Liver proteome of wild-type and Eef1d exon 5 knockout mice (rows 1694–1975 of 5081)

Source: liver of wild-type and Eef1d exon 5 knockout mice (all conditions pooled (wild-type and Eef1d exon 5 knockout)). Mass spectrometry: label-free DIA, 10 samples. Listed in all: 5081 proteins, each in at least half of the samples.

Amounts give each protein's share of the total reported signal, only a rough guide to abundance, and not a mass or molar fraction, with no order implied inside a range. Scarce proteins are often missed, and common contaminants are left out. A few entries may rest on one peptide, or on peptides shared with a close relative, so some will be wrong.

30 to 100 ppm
gene,accession,description
Abcb4,P21440,Phosphatidylcholine translocator ABCB4
Abracl,Q4KML4,Costars family protein ABRACL
Acbd3,Q8BMP6,Golgi resident protein GCP60
Acnat1,A2AKK5,Acyl-coenzyme A amino acid N-acyltransferase 1
Acss3,Q14DH7,"Acyl-CoA synthetase short-chain family member 3, mitochondrial"
Acyp1,P56376,Acylphosphatase-1
Add3,Q9QYB5,Gamma-adducin
Adsl,P54822,Adenylosuccinate lyase
Akr1e2,Q9DCT1,"1,5-anhydro-D-fructose reductase"
Amfr,Q9R049,E3 ubiquitin-protein ligase AMFR
Anxa3,O35639,Annexin A3
Ap3m1,Q9JKC8,AP-3 complex subunit mu-1
Api5,O35841,Apoptosis inhibitor 5
Apoa4,P06728,Apolipoprotein A-IV
Apoc3,P33622,Apolipoprotein C-III
Apoh,Q01339,Beta-2-glycoprotein 1
Atl3,Q91YH5,Atlastin-3
Atp6v1f,Q9D1K2,V-type proton ATPase subunit F
Atp6v1g1,Q9CR51,V-type proton ATPase subunit G 1
Aup1,P70295,Lipid droplet-regulating VLDL assembly factor AUP1
Bche,Q03311,Cholinesterase
Btf3,Q64152,Transcription factor BTF3
C2cd2,E9Q3C1,C2 domain-containing protein 2
C8g,Q8VCG4,Complement component C8 gamma chain
Capn2,O08529,Calpain-2 catalytic subunit
Capza1,P47753,F-actin-capping protein subunit alpha-1
Cask,O70589,Peripheral plasma membrane protein CASK
Casp3,P70677,Caspase-3
Cast,P51125,Calpastatin
Cdc123,Q8CII2,Translation initiation factor eIF2 assembly protein
Cdk5rap3,Q99LM2,CDK5 regulatory subunit-associated protein 3
Chmp4b,Q9D8B3,Charged multivesicular body protein 4b
Clmn,Q8C5W0,Calmin
Cmah,Q61419,Cytidine monophosphate-N-acetylneuraminic acid hydroxylase
Cnbp,P53996,CCHC-type zinc finger nucleic acid binding protein
Copg2,Q9QXK3,Coatomer subunit gamma-2
Cops3,O88543,COP9 signalosome complex subunit 3
Cops4,O88544,COP9 signalosome complex subunit 4
Coq5,Q9CXI0,"2-methoxy-6-polyprenyl-1,4-benzoquinol methylase, mitochondrial"
Coro1c,Q9WUM4,Coronin-1C
Cox7a2l,Cox7a2l,
Cp,Q61147,Ceruloplasmin
Crk,Q64010,Adapter molecule crk
Csde1,Q91W50,Cold shock domain-containing protein E1
Csk,P41241,Tyrosine-protein kinase CSK
Csnk1a1,Q8BK63,Casein kinase I isoform alpha
Csnk2a1,Q60737,Casein kinase II subunit alpha
Cstb,Q62426,Cystatin-B
Cul5,Q9D5V5,Cullin-5
Cyp2c37,P56654,Cytochrome P450 2C37
Cyth4,Q80YW0,Cytohesin-4
Czib,Q8BHG2,CXXC motif containing zinc binding protein
Dcn,P28654,Decorin
Dctn2,Q99KJ8,Dynactin subunit 2
Ddx17,Q501J6,Probable ATP-dependent RNA helicase DDX17
Ddx50,Q99MJ9,ATP-dependent RNA helicase DDX50
Dgat1,Q9Z2A7,Diacylglycerol O-acyltransferase 1
Dhfr,P00375,Dihydrofolate reductase
Dhrs3,O88876,Short-chain dehydrogenase/reductase 3
Dhrs7,Q9CXR1,Dehydrogenase/reductase SDR family member 7
Dhrs7b,Q99J47,Dehydrogenase/reductase SDR family member 7B
Dhx15,O35286,ATP-dependent RNA helicase DHX15
Dhx29,Q6PGC1,ATP-dependent RNA helicase DHX29
Dnajb12,Q9QYI4,DnaJ homolog subfamily B member 12
Drg2,Q9QXB9,Developmentally-regulated GTP-binding protein 2
Dsg2,O55111,Desmoglein-2
Dsp,E9Q557,Desmoplakin
Dusp23,Q6NT99,Dual specificity protein phosphatase 23
Ecpas,Q6PDI5,Proteasome adapter and scaffold protein ECM29
Ecsit,Q9QZH6,"Evolutionarily conserved signaling intermediate in Toll pathway, mitochondrial"
Edf1,Q9JMG1,Endothelial differentiation-related factor 1
Eea1,Q8BL66,Early endosome antigen 1
Eif2a,Q8BJW6,Eukaryotic translation initiation factor 2A
Eif2b5,Q8CHW4,Translation initiation factor eIF2B subunit epsilon
Eif2s3x,Q9Z0N1,"Eukaryotic translation initiation factor 2 subunit 3, X-linked"
Emc1,Q8C7X2,ER membrane protein complex subunit 1
Emc7,Q9EP72,Endoplasmic reticulum membrane protein complex subunit 7
Eml2,Q7TNG5,Echinoderm microtubule-associated protein-like 2
Eps8l2,Q99K30,Epidermal growth factor receptor kinase substrate 8-like protein 2
Etfrf1,Q91V16,Electron transfer flavoprotein regulatory factor 1
F11r,O88792,Junctional adhesion molecule A
F9,P16294,Coagulation factor IX
Fam210b,Q9D8B6,"Protein FAM210B, mitochondrial"
Farsa,Q8C0C7,Phenylalanine--tRNA ligase alpha subunit
Fbxo6,Q9QZN4,F-box only protein 6
Fcgr2,P08101,Low affinity immunoglobulin gamma Fc region receptor II
Fcho2,Q3UQN2,F-BAR domain only protein 2
Fcsk,Q7TMC8,L-fucose kinase
Fkbp11,Q9D1M7,Peptidyl-prolyl cis-trans isomerase FKBP11
Fkbp5,Q64378,Peptidyl-prolyl cis-trans isomerase FKBP5
Flii,Q9JJ28,Protein flightless-1 homolog
Flot1,O08917,Flotillin-1
Fubp1,Q91WJ8,Far upstream element-binding protein 1
G6pc1,P35576,Glucose-6-phosphatase catalytic subunit 1
Gaa,P70699,Lysosomal alpha-glucosidase
Galns,Q571E4,N-acetylgalactosamine-6-sulfatase
Gapvd1,Q6PAR5,GTPase-activating protein and VPS9 domain-containing protein 1
Gba,Gba,
Gfer,P56213,FAD-linked sulfhydryl oxidase ALR
Gm2a,Q60648,Ganglioside GM2 activator
Gmppa,Q922H4,Mannose-1-phosphate guanylyltransferase regulatory subunit alpha
Gns,Q8BFR4,N-acetylglucosamine-6-sulfatase
Gprin3,Q8BWS5,G protein-regulated inducer of neurite outgrowth 3
Gspt1,Q8R050,Eukaryotic peptide chain release factor GTP-binding subunit ERF3A
Gtf2e1,Q9D0D5,General transcription factor IIE subunit 1
H1-3,P43277,Histone H1.3
Hexa,P29416,Beta-hexosaminidase subunit alpha
Hexb,P20060,Beta-hexosaminidase subunit beta
Hmgb3,O54879,High mobility group protein B3
Hmox2,O70252,Heme oxygenase 2
Hnrnpa0,Q9CX86,Heterogeneous nuclear ribonucleoprotein A0
Hnrnph1,O35737,Heterogeneous nuclear ribonucleoprotein H
Hnrnpul1,Q8VDM6,Heterogeneous nuclear ribonucleoprotein U-like protein 1
Hp1bp3,Q3TEA8,Heterochromatin protein 1-binding protein 3
Hsbp1,Q9CQZ1,Heat shock factor-binding protein 1
Hsd17b7,O88736,3-keto-steroid reductase/17-beta-hydroxysteroid dehydrogenase 7
Hspa13,Q8BM72,Heat shock 70 kDa protein 13
Iba57,Q8CAK1,"Iron-sulfur cluster assembly factor IBA57, mitochondrial"
Ica,Ica,
Idh3g,P70404,"Isocitrate dehydrogenase [NAD] subunit gamma 1, mitochondrial"
Impdh2,P24547,Inosine-5'-monophosphate dehydrogenase 2
Ipo7,Q9EPL8,Importin-7
Irf3,P70671,Interferon regulatory factor 3
Isca2,Q9DCB8,"Iron-sulfur cluster assembly 2 homolog, mitochondrial"
Itga1,Q3V3R4,Integrin alpha-1
Itsn1,Q9Z0R4,Intersectin-1
Kif5b,Q61768,Kinesin-1 heavy chain
L3hypdh,Q9CXA2,Trans-L-3-hydroxyproline dehydratase
Lamp2,P17047,Lysosome-associated membrane glycoprotein 2
Lrrc41,Q8K1C9,Leucine-rich repeat-containing protein 41
Lrrfip2,Q91WK0,Leucine-rich repeat flightless-interacting protein 2
Ltn1,Q6A009,E3 ubiquitin-protein ligase listerin
Macrod1,Q922B1,ADP-ribose glycohydrolase MACROD1
Man1a1,P45700,"Mannosyl-oligosaccharide 1,2-alpha-mannosidase IA"
Man2b1,O09159,Lysosomal alpha-mannosidase
Map2k2,Q63932,Dual specificity mitogen-activated protein kinase kinase 2
Mbl1,P39039,Mannose-binding protein A
Mcat,Q8R3F5,"Malonyl-CoA-acyl carrier protein transacylase, mitochondrial"
Mcts1,Q9DB27,Malignant T-cell-amplified sequence 1
Mcu,Q3UMR5,"Calcium uniporter protein, mitochondrial"
Mob2,Q8VI63,MOB kinase activator 2
Mocos,Q14CH1,Molybdenum cofactor sulfurase
Mov10,P23249,Putative helicase MOV-10
Mpp6,Mpp6,
Mrpl23,O35972,Large ribosomal subunit protein uL23m
Mrpl24,Q9CQ06,Large ribosomal subunit protein uL24m
Mrpl27,Q99N92,Large ribosomal subunit protein bL27m
Mrpl28,Q9D1B9,Large ribosomal subunit protein bL28m
Mrpl49,Q9CQ40,Large ribosomal subunit protein mL49
Mrpl58,Q8R035,Large ribosomal subunit protein mL62
Mrps10,Q80ZK0,Small ribosomal subunit protein uS10m
Mrps30,Q9D0G0,Large ribosomal subunit protein mL65
Mrps33,Q9D2R8,Small ribosomal subunit protein mS33
Mrps7,Q80X85,Small ribosomal subunit protein uS7m
Mrto4,Q9D0I8,mRNA turnover protein 4 homolog
Mtfp1,Q9CRB8,Mitochondrial fission process protein 1
Mtx1,P47802,Metaxin-1
Mug2,P28666,Murinoglobulin-2
Myh14,Q6URW6,Myosin-14
Naa50,Q6PGB6,N-alpha-acetyltransferase 50
Napa,Q9DB05,Alpha-soluble NSF attachment protein
Ncoa5,Q91W39,Nuclear receptor coactivator 5
Ndufaf1,Q9CWX2,"Complex I intermediate-associated protein 30, mitochondrial"
Ndufaf4,Q9D1H6,NADH dehydrogenase [ubiquinone] 1 alpha subcomplex assembly factor 4
Ndufaf7,Q9CWG8,"Protein arginine methyltransferase NDUFAF7, mitochondrial"
Ndufb4,Q9CQC7,NADH dehydrogenase [ubiquinone] 1 beta subcomplex subunit 4
Nedd4,P46935,E3 ubiquitin-protein ligase NEDD4
Nipsnap2,O55126,Protein NipSnap homolog 2
Nln,Q91YP2,"Neurolysin, mitochondrial"
Nomo1,Q6GQT9,BOS complex subunit NOMO1
Npc2,Q9Z0J0,NPC intracellular cholesterol transporter 2
Nsun2,Q1HFZ0,RNA cytosine C(5)-methyltransferase NSUN2
Nudt12,Q9DCN1,NAD-capped RNA hydrolase NUDT12
Nudt14,Q9D142,Uridine diphosphate glucose pyrophosphatase NUDT14
Nup50,Q9JIH2,Nuclear pore complex protein Nup50
Ogfr,Q99PG2,Opioid growth factor receptor
Osbp,Q3B7Z2,Oxysterol-binding protein 1
Ostf1,Q62422,Osteoclast-stimulating factor 1
Pacsin3,Q99JB8,Protein kinase C and casein kinase II substrate protein 3
Paip1,Q8VE62,Polyadenylate-binding protein-interacting protein 1
Pak2,Q8CIN4,Serine/threonine-protein kinase PAK 2
Palld,Q9ET54,Palladin
Pam16,Q9CQV1,Mitochondrial import inner membrane translocase subunit TIM16
Pard3,Q99NH2,Partitioning defective 3 homolog
Pars2,Q8CFI5,"Probable proline--tRNA ligase, mitochondrial"
Pdcd10,Q8VE70,Programmed cell death protein 10
Pdcd5,P56812,Programmed cell death protein 5
Pdlim5,Q8CI51,PDZ and LIM domain protein 5
Pfas,Q5SUR0,Phosphoribosylformylglycinamidine synthase
Pgam5,Q8BX10,"Serine/threonine-protein phosphatase PGAM5, mitochondrial"
Picalm,Q7M6Y3,Phosphatidylinositol-binding clathrin assembly protein
Pir,Q9D711,Pirin
Pm20d1,Q8C165,N-fatty-acyl-amino acid synthase/hydrolase PM20D1
Pnpt1,Q8K1R3,"Polyribonucleotide nucleotidyltransferase 1, mitochondrial"
Ppm1a,P49443,Protein phosphatase 1A
Ppm1b,P36993,Protein phosphatase 1B
Ppm1k,Q8BXN7,Protein phosphatase Mn(2+)-dependent 1K
Ppox,P51175,Protoporphyrinogen oxidase
Prg2,Q61878,Bone marrow proteoglycan
Prps1,Q9D7G0,Ribose-phosphate pyrophosphokinase 1
Psme3,P61290,Proteasome activator complex subunit 3
Ptma,P26350,Prothymosin alpha
Ptpmt1,Q66GT5,Phosphatidylglycerophosphatase and protein-tyrosine phosphatase 1
Ptpn6,P29351,Tyrosine-protein phosphatase non-receptor type 6
Rab1b,Q9D1G1,Ras-related protein Rab-1B
Rab32,Q9CZE3,Ras-related protein Rab-32
Rabggta,Q9JHK4,Geranylgeranyl transferase type-2 subunit alpha
Ranbp10,Q6VN19,Ran-binding protein 10
Ranbp2,Q9ERU9,E3 SUMO-protein ligase RanBP2
Rbbp7,Q60973,Histone-binding protein RBBP7
Rbm10,Rbm10,
Rbm14,Q8C2Q3,RNA-binding protein 14
Rbm3,O89086,RNA-binding protein 3
Rbm8a,Q9CWZ3,RNA-binding protein 8A
Rbpms2,Q8VC52,RNA-binding protein with multiple splicing 2
Rhbg,Q8BUX5,Ammonium transporter Rh type B
Ripk1,Q60855,Receptor-interacting serine/threonine-protein kinase 1
Rpl35a,O55142,Large ribosomal subunit protein eL33
Rsu1,Q01730,Ras suppressor protein 1
Rtn4ip1,Q924D0,"NAD(P)H oxidoreductase RTN4IP1, mitochondrial"
Rufy3,Q9D394,Protein RUFY3
Ruvbl1,P60122,RuvB-like 1
Safb,D3YXK2,Scaffold attachment factor B1
Samhd1,Q60710,Deoxynucleoside triphosphate triphosphohydrolase SAMHD1
Scfd1,Q8BRF7,Sec1 family domain-containing protein 1
Sec23b,Q9D662,Protein transport protein Sec23B
Selenoo,Q9DBC0,"Protein adenylyltransferase SelO, mitochondrial"
Sgpl1,Q8R0X7,Sphingosine-1-phosphate lyase 1
Shtn1,Q8K2Q9,Shootin-1
Slc16a1,P53986,Monocarboxylate transporter 1
Slc22a1,O08966,Solute carrier family 22 member 1
Slc25a17,O70579,Peroxisomal membrane protein PMP34
Slc25a25,A2ASZ8,Mitochondrial adenyl nucleotide antiporter SLC25A25
Slc26a1,P58735,Sulfate anion transporter 1
Slc7a2,P18581,Cationic amino acid transporter 2
Snap29,Q9ERB0,Synaptosomal-associated protein 29
Snrnp40,Q6PE01,U5 small nuclear ribonucleoprotein 40 kDa protein
Snrpa1,P57784,U2 small nuclear ribonucleoprotein A'
Snrpd1,P62315,Small nuclear ribonucleoprotein Sm D1
Sorbs1,Q62417,Sorbin and SH3 domain-containing protein 1
Spryd4,Q91WK1,SPRY domain-containing protein 4
Sra1,Q80VJ2,Steroid receptor RNA activator 1
Srp9,P49962,Signal recognition particle 9 kDa protein
Ssb,P32067,Lupus La protein homolog
Synj2bp,Q9D6K5,Synaptojanin-2-binding protein
Tbc1d17,Q8BYH7,TBC1 domain family member 17
Tbc1d22a,Q8R5A6,TBC1 domain family member 22A
Tbcb,Q9D1E6,Tubulin-folding cofactor B
Tcof1,O08784,Treacle protein
Tefm,Q5SSK3,"Transcription elongation factor, mitochondrial"
Tfr2,Q9JKX3,Transferrin receptor protein 2
Timm23,Q9WTQ8,Mitochondrial import inner membrane translocase subunit Tim23
Timm8a1,Q9WVA2,Mitochondrial import inner membrane translocase subunit Tim8 A
Tjp2,Q9Z0U1,Tight junction protein 2
Tm7sf2,Q71KT5,Delta(14)-sterol reductase TM7SF2
Tmem258,P61166,Dolichyl-diphosphooligosaccharide--protein glycosyltransferase subunit TMEM258
Tmem43,Q9DBS1,Transmembrane protein 43
Tmod3,Q9JHJ0,Tropomodulin-3
Tmx1,Q8VBT0,Thioredoxin-related transmembrane protein 1
Tnpo1,Q8BFY9,Transportin-1
Tnpo3,Q6P2B1,Transportin-3
Tom1l1,Q923U0,TOM1-like protein 1
Tomm22,Q9CPQ3,Mitochondrial import receptor subunit TOM22 homolog
Tor1aip1,Q921T2,Torsin-1A-interacting protein 1
Tpk1,Q9R0M5,Thiamine pyrophosphokinase 1
Tpm2,P58774,Tropomyosin beta chain
Tram1,Q91V04,Translocating chain-associated membrane protein 1
Trappc5,Q9CQA1,Trafficking protein particle complex subunit 5
Tsn,Q62348,Translin
Uba3,Q8C878,NEDD8-activating enzyme E1 catalytic subunit
Ubfd1,Q78JW9,Ubiquitin domain-containing protein UBFD1
Ufd1,P70362,Ubiquitin recognition factor in ER-associated degradation protein 1
Ugt1a2,P70691,UDP-glucuronosyltransferase 1-2
Usp47,Q8BY87,Ubiquitin carboxyl-terminal hydrolase 47
Vkorc1l1,Q6TEK5,Vitamin K epoxide reductase complex subunit 1-like protein 1
Wbp2,P97765,WW domain-binding protein 2
Wdr70,Q3TWF6,WD repeat-containing protein 70
Yap1,P46938,Transcriptional coactivator YAP1
Yme1l1,O88967,ATP-dependent zinc metalloprotease YME1L1
Zbtb8os,Q505B7,Protein archease
Znf207,Q9JMD0,BUB3-interacting and GLEBS motif-containing protein ZNF207
Znrd2,P56873,Protein ZNRD2